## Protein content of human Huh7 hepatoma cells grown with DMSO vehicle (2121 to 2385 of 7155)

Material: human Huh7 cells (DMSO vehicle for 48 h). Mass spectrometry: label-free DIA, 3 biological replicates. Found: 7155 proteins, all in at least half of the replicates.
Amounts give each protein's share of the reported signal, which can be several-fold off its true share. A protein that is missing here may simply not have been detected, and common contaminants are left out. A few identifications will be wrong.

{"rank": 2121, "symbol": "GATB", "abundance (ppm)": 81}
{"rank": 2122, "symbol": "UTP18", "abundance (ppm)": 81}
{"rank": 2123, "symbol": "ERI1", "abundance (ppm)": 81}
{"rank": 2124, "symbol": "SLC25A22", "abundance (ppm)": 80}
{"rank": 2125, "symbol": "MRPL16", "abundance (ppm)": 80}
{"rank": 2126, "symbol": "CELF1", "abundance (ppm)": 80}
{"rank": 2127, "symbol": "TEAD1", "abundance (ppm)": 80}
{"rank": 2128, "symbol": "DCK", "abundance (ppm)": 80}
{"rank": 2129, "symbol": "DNM3", "abundance (ppm)": 80}
{"rank": 2130, "symbol": "MACROD1", "abundance (ppm)": 80}
{"rank": 2131, "symbol": "SQSTM1", "abundance (ppm)": 80}
{"rank": 2132, "symbol": "DBNL", "abundance (ppm)": 80}
{"rank": 2133, "symbol": "PM20D2", "abundance (ppm)": 80}
{"rank": 2134, "symbol": "RCL1", "abundance (ppm)": 80}
{"rank": 2135, "symbol": "CD2BP2", "abundance (ppm)": 80}
{"rank": 2136, "symbol": "SLC38A2", "abundance (ppm)": 80}
{"rank": 2137, "symbol": "COPS6", "abundance (ppm)": 80}
{"rank": 2138, "symbol": "UBE2G2", "abundance (ppm)": 80}
{"rank": 2139, "symbol": "RB1", "abundance (ppm)": 80}
{"rank": 2140, "symbol": "XRCC4", "abundance (ppm)": 80}
{"rank": 2141, "symbol": "LRBA", "abundance (ppm)": 80}
{"rank": 2142, "symbol": "ERF", "abundance (ppm)": 80}
{"rank": 2143, "symbol": "SART1", "abundance (ppm)": 80}
{"rank": 2144, "symbol": "CARM1", "abundance (ppm)": 80}
{"rank": 2145, "symbol": "SCARB1", "abundance (ppm)": 80}
{"rank": 2146, "symbol": "CDK11A", "abundance (ppm)": 80}
{"rank": 2147, "symbol": "CRIP2", "abundance (ppm)": 80}
{"rank": 2148, "symbol": "ADSL", "abundance (ppm)": 79}
{"rank": 2149, "symbol": "NDUFS6", "abundance (ppm)": 79}
{"rank": 2150, "symbol": "ADK", "abundance (ppm)": 79}
{"rank": 2151, "symbol": "NIBAN2", "abundance (ppm)": 79}
{"rank": 2152, "symbol": "NUP133", "abundance (ppm)": 79}
{"rank": 2153, "symbol": "SACM1L", "abundance (ppm)": 79}
{"rank": 2154, "symbol": "GPS1", "abundance (ppm)": 79}
{"rank": 2155, "symbol": "POGZ", "abundance (ppm)": 79}
{"rank": 2156, "symbol": "MTX2", "abundance (ppm)": 79}
{"rank": 2157, "symbol": "PLRG1", "abundance (ppm)": 79}
{"rank": 2158, "symbol": "AP2S1", "abundance (ppm)": 79}
{"rank": 2159, "symbol": "BLMH", "abundance (ppm)": 79}
{"rank": 2160, "symbol": "NUP88", "abundance (ppm)": 79}
{"rank": 2161, "symbol": "MSH6", "abundance (ppm)": 79}
{"rank": 2162, "symbol": "TOMM6", "abundance (ppm)": 79}
{"rank": 2163, "symbol": "CRYZ", "abundance (ppm)": 79}
{"rank": 2164, "symbol": "FAHD1", "abundance (ppm)": 79}
{"rank": 2165, "symbol": "YARS2", "abundance (ppm)": 79}
{"rank": 2166, "symbol": "CCAR1", "abundance (ppm)": 79}
{"rank": 2167, "symbol": "SLF2", "abundance (ppm)": 79}
{"rank": 2168, "symbol": "TRRAP", "abundance (ppm)": 79}
{"rank": 2169, "symbol": "ALDH6A1", "abundance (ppm)": 79}
{"rank": 2170, "symbol": "LYPLAL1", "abundance (ppm)": 79}
{"rank": 2171, "symbol": "ELP3", "abundance (ppm)": 79}
{"rank": 2172, "symbol": "RAE1", "abundance (ppm)": 79}
{"rank": 2173, "symbol": "NDUFB4", "abundance (ppm)": 79}
{"rank": 2174, "symbol": "CHAMP1", "abundance (ppm)": 79}
{"rank": 2175, "symbol": "SERPINB1", "abundance (ppm)": 79}
{"rank": 2176, "symbol": "DNAJC7", "abundance (ppm)": 79}
{"rank": 2177, "symbol": "PTGES2", "abundance (ppm)": 78}
{"rank": 2178, "symbol": "LSM12", "abundance (ppm)": 78}
{"rank": 2179, "symbol": "TUBG1", "abundance (ppm)": 78}
{"rank": 2180, "symbol": "TMUB1", "abundance (ppm)": 78}
{"rank": 2181, "symbol": "HSBP1", "abundance (ppm)": 78}
{"rank": 2182, "symbol": "SRI", "abundance (ppm)": 78}
{"rank": 2183, "symbol": "IRF2BP2", "abundance (ppm)": 78}
{"rank": 2184, "symbol": "MRPS5", "abundance (ppm)": 78}
{"rank": 2185, "symbol": "TLK2", "abundance (ppm)": 78}
{"rank": 2186, "symbol": "NDC1", "abundance (ppm)": 78}
{"rank": 2187, "symbol": "LSR", "abundance (ppm)": 78}
{"rank": 2188, "symbol": "HMGN5", "abundance (ppm)": 78}
{"rank": 2189, "symbol": "ITGA2", "abundance (ppm)": 78}
{"rank": 2190, "symbol": "HECTD1", "abundance (ppm)": 78}
{"rank": 2191, "symbol": "TYMP", "abundance (ppm)": 78}
{"rank": 2192, "symbol": "ARFIP1", "abundance (ppm)": 78}
{"rank": 2193, "symbol": "PRPF4", "abundance (ppm)": 78}
{"rank": 2194, "symbol": "KPNA4", "abundance (ppm)": 78}
{"rank": 2195, "symbol": "NIT1", "abundance (ppm)": 78}
{"rank": 2196, "symbol": "SERPINB5", "abundance (ppm)": 78}
{"rank": 2197, "symbol": "VPS25", "abundance (ppm)": 78}
{"rank": 2198, "symbol": "NIFK", "abundance (ppm)": 78}
{"rank": 2199, "symbol": "ASS1", "abundance (ppm)": 78}
{"rank": 2200, "symbol": "SCARB2", "abundance (ppm)": 78}
{"rank": 2201, "symbol": "USP9X", "abundance (ppm)": 77}
{"rank": 2202, "symbol": "KDM1A", "abundance (ppm)": 77}
{"rank": 2203, "symbol": "NCAPH", "abundance (ppm)": 77}
{"rank": 2204, "symbol": "RBM10", "abundance (ppm)": 77}
{"rank": 2205, "symbol": "TBC1D15", "abundance (ppm)": 77}
{"rank": 2206, "symbol": "PSPH", "abundance (ppm)": 77}
{"rank": 2207, "symbol": "ARHGEF16", "abundance (ppm)": 77}
{"rank": 2208, "symbol": "AMFR", "abundance (ppm)": 77}
{"rank": 2209, "symbol": "GM2A", "abundance (ppm)": 77}
{"rank": 2210, "symbol": "RING1", "abundance (ppm)": 77}
{"rank": 2211, "symbol": "PRPF38A", "abundance (ppm)": 77}
{"rank": 2212, "symbol": "GTF3C1", "abundance (ppm)": 77}
{"rank": 2213, "symbol": "TFB1M", "abundance (ppm)": 77}
{"rank": 2214, "symbol": "FAR1", "abundance (ppm)": 77}
{"rank": 2215, "symbol": "NXF1", "abundance (ppm)": 77}
{"rank": 2216, "symbol": "MRPS12", "abundance (ppm)": 77}
{"rank": 2217, "symbol": "ARMT1", "abundance (ppm)": 77}
{"rank": 2218, "symbol": "MRPL10", "abundance (ppm)": 77}
{"rank": 2219, "symbol": "NR2F1", "abundance (ppm)": 77}
{"rank": 2220, "symbol": "DUSP23", "abundance (ppm)": 77}
{"rank": 2221, "symbol": "NME3", "abundance (ppm)": 77}
{"rank": 2222, "symbol": "MEAF6", "abundance (ppm)": 77}
{"rank": 2223, "symbol": "IDI1", "abundance (ppm)": 77}
{"rank": 2224, "symbol": "GMPPB", "abundance (ppm)": 77}
{"rank": 2225, "symbol": "IMP4", "abundance (ppm)": 77}
{"rank": 2226, "symbol": "CCDC12", "abundance (ppm)": 77}
{"rank": 2227, "symbol": "GNL2", "abundance (ppm)": 77}
{"rank": 2228, "symbol": "KPNA7", "abundance (ppm)": 77}
{"rank": 2229, "symbol": "PELP1", "abundance (ppm)": 76}
{"rank": 2230, "symbol": "FLYWCH2", "abundance (ppm)": 76}
{"rank": 2231, "symbol": "CCDC6", "abundance (ppm)": 76}
{"rank": 2232, "symbol": "LHPP", "abundance (ppm)": 76}
{"rank": 2233, "symbol": "MRPL53", "abundance (ppm)": 76}
{"rank": 2234, "symbol": "RAP2C", "abundance (ppm)": 76}
{"rank": 2235, "symbol": "NDUFA6", "abundance (ppm)": 76}
{"rank": 2236, "symbol": "IWS1", "abundance (ppm)": 76}
{"rank": 2237, "symbol": "DNMBP", "abundance (ppm)": 76}
{"rank": 2238, "symbol": "WASF2", "abundance (ppm)": 76}
{"rank": 2239, "symbol": "SRP72", "abundance (ppm)": 76}
{"rank": 2240, "symbol": "TMEM30A", "abundance (ppm)": 76}
{"rank": 2241, "symbol": "SDF4", "abundance (ppm)": 76}
{"rank": 2242, "symbol": "HNRNPLL", "abundance (ppm)": 76}
{"rank": 2243, "symbol": "APPL1", "abundance (ppm)": 76}
{"rank": 2244, "symbol": "TMEM205", "abundance (ppm)": 76}
{"rank": 2245, "symbol": "LIMS1", "abundance (ppm)": 76}
{"rank": 2246, "symbol": "RSL24D1", "abundance (ppm)": 76}
{"rank": 2247, "symbol": "PUM1", "abundance (ppm)": 76}
{"rank": 2248, "symbol": "YTHDC1", "abundance (ppm)": 76}
{"rank": 2249, "symbol": "YIPF4", "abundance (ppm)": 76}
{"rank": 2250, "symbol": "EREG", "abundance (ppm)": 76}
{"rank": 2251, "symbol": "PDE12", "abundance (ppm)": 75}
{"rank": 2252, "symbol": "LSM1", "abundance (ppm)": 75}
{"rank": 2253, "symbol": "NOM1", "abundance (ppm)": 75}
{"rank": 2254, "symbol": "CSTF2T", "abundance (ppm)": 75}
{"rank": 2255, "symbol": "BUD31", "abundance (ppm)": 75}
{"rank": 2256, "symbol": "PLPBP", "abundance (ppm)": 75}
{"rank": 2257, "symbol": "SCPEP1", "abundance (ppm)": 75}
{"rank": 2258, "symbol": "CNOT10", "abundance (ppm)": 75}
{"rank": 2259, "symbol": "CD109", "abundance (ppm)": 75}
{"rank": 2260, "symbol": "ARHGEF7", "abundance (ppm)": 75}
{"rank": 2261, "symbol": "C11orf54", "abundance (ppm)": 75}
{"rank": 2262, "symbol": "PITRM1", "abundance (ppm)": 75}
{"rank": 2263, "symbol": "RBM12B", "abundance (ppm)": 75}
{"rank": 2264, "symbol": "CD2AP", "abundance (ppm)": 75}
{"rank": 2265, "symbol": "WDR33", "abundance (ppm)": 75}
{"rank": 2266, "symbol": "STIM1", "abundance (ppm)": 75}
{"rank": 2267, "symbol": "APLP2", "abundance (ppm)": 75}
{"rank": 2268, "symbol": "IMUP", "abundance (ppm)": 75}
{"rank": 2269, "symbol": "TIMM8A", "abundance (ppm)": 75}
{"rank": 2270, "symbol": "CBLL1", "abundance (ppm)": 75}
{"rank": 2271, "symbol": "HMOX2", "abundance (ppm)": 75}
{"rank": 2272, "symbol": "LAMTOR5", "abundance (ppm)": 75}
{"rank": 2273, "symbol": "CHTF18", "abundance (ppm)": 75}
{"rank": 2274, "symbol": "GLA", "abundance (ppm)": 75}
{"rank": 2275, "symbol": "RELA", "abundance (ppm)": 75}
{"rank": 2276, "symbol": "NAV1", "abundance (ppm)": 75}
{"rank": 2277, "symbol": "MRPS30", "abundance (ppm)": 75}
{"rank": 2278, "symbol": "SLC12A7", "abundance (ppm)": 75}
{"rank": 2279, "symbol": "IVD", "abundance (ppm)": 75}
{"rank": 2280, "symbol": "LARP4B", "abundance (ppm)": 75}
{"rank": 2281, "symbol": "MRPL43", "abundance (ppm)": 75}
{"rank": 2282, "symbol": "CAMK2G", "abundance (ppm)": 75}
{"rank": 2283, "symbol": "MAN2C1", "abundance (ppm)": 74}
{"rank": 2284, "symbol": "COPS3", "abundance (ppm)": 74}
{"rank": 2285, "symbol": "PPP1R8", "abundance (ppm)": 74}
{"rank": 2286, "symbol": "ZNRD2", "abundance (ppm)": 74}
{"rank": 2287, "symbol": "ERH", "abundance (ppm)": 74}
{"rank": 2288, "symbol": "PCYOX1", "abundance (ppm)": 74}
{"rank": 2289, "symbol": "NFKB2", "abundance (ppm)": 74}
{"rank": 2290, "symbol": "PRKAR2A", "abundance (ppm)": 74}
{"rank": 2291, "symbol": "POLR2E", "abundance (ppm)": 74}
{"rank": 2292, "symbol": "MORC2", "abundance (ppm)": 74}
{"rank": 2293, "symbol": "PTRH2", "abundance (ppm)": 74}
{"rank": 2294, "symbol": "RMDN1", "abundance (ppm)": 74}
{"rank": 2295, "symbol": "NSMCE3", "abundance (ppm)": 74}
{"rank": 2296, "symbol": "PSMG2", "abundance (ppm)": 74}
{"rank": 2297, "symbol": "NDUFAF4", "abundance (ppm)": 74}
{"rank": 2298, "symbol": "MAP1S", "abundance (ppm)": 74}
{"rank": 2299, "symbol": "UTP15", "abundance (ppm)": 74}
{"rank": 2300, "symbol": "RMDN3", "abundance (ppm)": 74}
{"rank": 2301, "symbol": "UBE3A", "abundance (ppm)": 74}
{"rank": 2302, "symbol": "ZER1", "abundance (ppm)": 74}
{"rank": 2303, "symbol": "DNAAF5", "abundance (ppm)": 74}
{"rank": 2304, "symbol": "RBL1", "abundance (ppm)": 74}
{"rank": 2305, "symbol": "NUDCD3", "abundance (ppm)": 74}
{"rank": 2306, "symbol": "PML", "abundance (ppm)": 74}
{"rank": 2307, "symbol": "ARPC1A", "abundance (ppm)": 74}
{"rank": 2308, "symbol": "HSPA13", "abundance (ppm)": 74}
{"rank": 2309, "symbol": "RETSAT", "abundance (ppm)": 74}
{"rank": 2310, "symbol": "NUDCD1", "abundance (ppm)": 74}
{"rank": 2311, "symbol": "PI4K2A", "abundance (ppm)": 74}
{"rank": 2312, "symbol": "ACTR1B", "abundance (ppm)": 73}
{"rank": 2313, "symbol": "SETD1A", "abundance (ppm)": 73}
{"rank": 2314, "symbol": "RHOF", "abundance (ppm)": 73}
{"rank": 2315, "symbol": "VPS13C", "abundance (ppm)": 73}
{"rank": 2316, "symbol": "MRPL41", "abundance (ppm)": 73}
{"rank": 2317, "symbol": "EML4", "abundance (ppm)": 73}
{"rank": 2318, "symbol": "YKT6", "abundance (ppm)": 73}
{"rank": 2319, "symbol": "COPS4", "abundance (ppm)": 73}
{"rank": 2320, "symbol": "PAF1", "abundance (ppm)": 73}
{"rank": 2321, "symbol": "CFDP1", "abundance (ppm)": 73}
{"rank": 2322, "symbol": "DCPS", "abundance (ppm)": 73}
{"rank": 2323, "symbol": "SCRN1", "abundance (ppm)": 73}
{"rank": 2324, "symbol": "MAK16", "abundance (ppm)": 73}
{"rank": 2325, "symbol": "ANAPC7", "abundance (ppm)": 73}
{"rank": 2326, "symbol": "NUDT2", "abundance (ppm)": 73}
{"rank": 2327, "symbol": "ALG5", "abundance (ppm)": 73}
{"rank": 2328, "symbol": "GIGYF2", "abundance (ppm)": 73}
{"rank": 2329, "symbol": "MRPL18", "abundance (ppm)": 73}
{"rank": 2330, "symbol": "TBRG4", "abundance (ppm)": 73}
{"rank": 2331, "symbol": "MAML1", "abundance (ppm)": 73}
{"rank": 2332, "symbol": "DPYSL3", "abundance (ppm)": 73}
{"rank": 2333, "symbol": "SMC3", "abundance (ppm)": 73}
{"rank": 2334, "symbol": "NDUFA7", "abundance (ppm)": 73}
{"rank": 2335, "symbol": "STX12", "abundance (ppm)": 73}
{"rank": 2336, "symbol": "ADGRE5", "abundance (ppm)": 73}
{"rank": 2337, "symbol": "ENY2", "abundance (ppm)": 73}
{"rank": 2338, "symbol": "CTSZ", "abundance (ppm)": 72}
{"rank": 2339, "symbol": "TSC22D4", "abundance (ppm)": 72}
{"rank": 2340, "symbol": "CDH1", "abundance (ppm)": 72}
{"rank": 2341, "symbol": "VASP", "abundance (ppm)": 72}
{"rank": 2342, "symbol": "PNPO", "abundance (ppm)": 72}
{"rank": 2343, "symbol": "ALDH4A1", "abundance (ppm)": 72}
{"rank": 2344, "symbol": "TMOD3", "abundance (ppm)": 72}
{"rank": 2345, "symbol": "FANCI", "abundance (ppm)": 72}
{"rank": 2346, "symbol": "CWF19L1", "abundance (ppm)": 72}
{"rank": 2347, "symbol": "ABCD3", "abundance (ppm)": 72}
{"rank": 2348, "symbol": "NDUFA11", "abundance (ppm)": 72}
{"rank": 2349, "symbol": "NUP160", "abundance (ppm)": 72}
{"rank": 2350, "symbol": "NHP2", "abundance (ppm)": 72}
{"rank": 2351, "symbol": "SEPHS1", "abundance (ppm)": 72}
{"rank": 2352, "symbol": "TBCC", "abundance (ppm)": 72}
{"rank": 2353, "symbol": "NCKAP1", "abundance (ppm)": 72}
{"rank": 2354, "symbol": "PAXX", "abundance (ppm)": 72}
{"rank": 2355, "symbol": "PRIM2", "abundance (ppm)": 72}
{"rank": 2356, "symbol": "CHCHD1", "abundance (ppm)": 72}
{"rank": 2357, "symbol": "NLN", "abundance (ppm)": 71}
{"rank": 2358, "symbol": "TUBB2A", "abundance (ppm)": 71}
{"rank": 2359, "symbol": "TBCB", "abundance (ppm)": 71}
{"rank": 2360, "symbol": "SYAP1", "abundance (ppm)": 71}
{"rank": 2361, "symbol": "PIGS", "abundance (ppm)": 71}
{"rank": 2362, "symbol": "S100A14", "abundance (ppm)": 71}
{"rank": 2363, "symbol": "LMAN2L", "abundance (ppm)": 71}
{"rank": 2364, "symbol": "MRPS2", "abundance (ppm)": 71}
{"rank": 2365, "symbol": "TCF25", "abundance (ppm)": 71}
{"rank": 2366, "symbol": "LRWD1", "abundance (ppm)": 71}
{"rank": 2367, "symbol": "GNPAT", "abundance (ppm)": 71}
{"rank": 2368, "symbol": "SCYL1", "abundance (ppm)": 71}
{"rank": 2369, "symbol": "FKBP8", "abundance (ppm)": 71}
{"rank": 2370, "symbol": "ORC2", "abundance (ppm)": 71}
{"rank": 2371, "symbol": "RTRAF", "abundance (ppm)": 71}
{"rank": 2372, "symbol": "GATAD2A", "abundance (ppm)": 71}
{"rank": 2373, "symbol": "SLX9", "abundance (ppm)": 71}
{"rank": 2374, "symbol": "MED24", "abundance (ppm)": 71}
{"rank": 2375, "symbol": "CUTC", "abundance (ppm)": 71}
{"rank": 2376, "symbol": "PPIC", "abundance (ppm)": 71}
{"rank": 2377, "symbol": "NFYC", "abundance (ppm)": 71}
{"rank": 2378, "symbol": "ARHGEF10", "abundance (ppm)": 71}
{"rank": 2379, "symbol": "MRPL40", "abundance (ppm)": 71}
{"rank": 2380, "symbol": "PTPN12", "abundance (ppm)": 71}
{"rank": 2381, "symbol": "SMARCC2", "abundance (ppm)": 70}
{"rank": 2382, "symbol": "LYPLA2", "abundance (ppm)": 70}
{"rank": 2383, "symbol": "GABARAPL2", "abundance (ppm)": 70}
{"rank": 2384, "symbol": "CYB5R2", "abundance (ppm)": 70}
{"rank": 2385, "symbol": "RAB11FIP1", "abundance (ppm)": 70}